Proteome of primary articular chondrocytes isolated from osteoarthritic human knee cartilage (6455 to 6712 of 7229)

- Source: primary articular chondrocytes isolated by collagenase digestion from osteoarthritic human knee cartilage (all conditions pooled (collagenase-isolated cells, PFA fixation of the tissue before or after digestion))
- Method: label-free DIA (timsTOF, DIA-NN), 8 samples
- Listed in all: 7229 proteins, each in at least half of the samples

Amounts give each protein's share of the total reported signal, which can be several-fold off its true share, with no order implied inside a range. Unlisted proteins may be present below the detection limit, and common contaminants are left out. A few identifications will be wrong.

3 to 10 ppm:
- ABCA5
- ACOT11
- ACOT8
- ACSS3
- ADAMTSL4
- AFAP1L2
- ALDH3B1
- AMOTL2
- ANKRD40
- AOC3
- AP4B1
- AP5Z1
- ARG2
- ARHGAP31
- ARHGEF10L
- ARMC5
- ARSG
- ATG101
- ATG13
- AVL9
- BICRAL
- C19orf12
- C1orf52
- C1QTNF4
- C1R
- C2orf69
- CCDC186
- CCNH
- CEMIP
- CEP78
- CETN3
- CFAP410
- CFB
- CHIC2
- CHKA
- CHMP4C
- CIB1
- CLCN6
- CMKLR1
- COA7
- CORO2B
- CRTC3
- CTNNAL1
- CTSG
- CTSH
- CUSTOS
- DEF6
- DET1
- DGKH
- DHPS
- DHRS3
- DHX35
- DLG5
- DMWD
- DOCK6
- DOLPP1
- DPP8
- DPY30
- DSN1
- DUSP1
- ECD
- ELP5
- ENPEP
- ENTPD5
- ENTR1
- ETFRF1
- ETS1
- EVI5L
- EYA3
- FADS1
- FAM118B
- FARS2
- FBXL15
- FBXL17
- FBXO45
- FHIP2B
- FLCN
- FNBP1
- FRA10AC1
- GATB
- GID4
- GMCL1
- GPT
- GRB10
- GTF2A2
- HERC2
- HERPUD2
- HES1
- HFE
- HHIPL1
- HPS3
- HSD11B1
- HSD17B14
- HSPA12A
- IBTK
- IGF1R
- IGSF8
- ING1
- INO80
- INPP5E
- INTS15
- IRAK2
- ITGA11
- KBTBD2
- KCTD15
- KIN
- KLF3
- KPNA5
- KRI1
- KSR1
- LETMD1
- LIN37
- LOXL4
- LURAP1
- MAML2
- MARCHF6
- MARCKSL1
- MCL1
- MCM5
- MCRS1
- MED13
- MED29
- MEGF10
- METTL2B
- MICALL2
- MIS12
- MKLN1
- MLPH
- MMP2
- MPV17L2
- MRNIP
- MROH1
- MRPS17
- MSL1
- MT-ND2
- MT-ND4
- MTMR14
- MX1
- MYCBP
- N4BP1
- NACC2
- NBR1
- NDN
- NDUFAF1
- NEU1
- NFATC4
- NFIL3
- NHS
- NR1H2
- NRDE2
- NSMAF
- NTN1
- OAS3
- OCIAD2
- ORC5
- PAN3
- PCGF5
- PDE7B
- PDF
- PDSS2
- PEX16
- PGPEP1
- PHTF2
- PHYHIP
- PIK3R2
- PITPNM2
- PLEKHA2
- POC1B
- POLR1F
- POMT1
- POSTN
- PPP1R16A
- PPP3CC
- PRKD3
- PRKRIP1
- PROC
- PTRH1
- PUS10
- RAB3A
- RAB3D
- RASSF1
- RBMX2
- RC3H1
- RECQL5
- RFFL
- RFLNB
- RFXAP
- RIC8B
- RNFT1
- RNPC3
- RP9
- RPP40
- RREB1
- RWDD2B
- S100A8
- SAAL1
- SENP7
- SH3PXD2A
- SIK2
- SLC25A21
- SLC35C2
- SLC38A3
- SNAP47
- SNX16
- SOX6
- SPRY4
- STK25
- STN1
- STRADA
- SVIP
- TAF3
- TARBP2
- TDRD3
- TEX261
- TFDP1
- TGFBR3
- TGIF1
- THBD
- TLCD1
- TMCC1
- TMCO4
- TMEM129
- TMEM134
- TMEM138
- TMEM177
- TMEM237
- TMOD2
- TRIM11
- TRIM36
- TTC9
- TUB
- TUBGCP5
- TUSC1
- TUT4
- TYW1
- UBE2G1
- UBE2Q2
- UBE3B
- UBR3
- UBXN2A
- UNC5B
- UNC5C
- UNG
- USP33
- UTP11
- UTP3
- VAMP4
- WDFY2
- WHR1
- ZBTB8OS
- ZDHHC21
- ZDHHC8
- ZFAND5
- ZG16
- ZGPAT
- ZNF521
- ZNF592
- ZNF791